Homo sapiens TMCO5A – Transmembrane and coiled-coil domain-containing protein 5A

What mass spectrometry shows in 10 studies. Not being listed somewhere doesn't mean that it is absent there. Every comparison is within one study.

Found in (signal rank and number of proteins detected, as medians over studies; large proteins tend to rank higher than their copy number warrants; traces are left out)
- sperm  no. 1400 of 3300 (8 studies, middle half 1100 to 1400)
- A549 cells (Homo sapiens with Influenza B virus)  no. 2000 of 5300 (1 study)

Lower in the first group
- human A1847 ovarian cancer cells | thalidomide-degrader-resistant vs parental | quantified only in parental (n=4)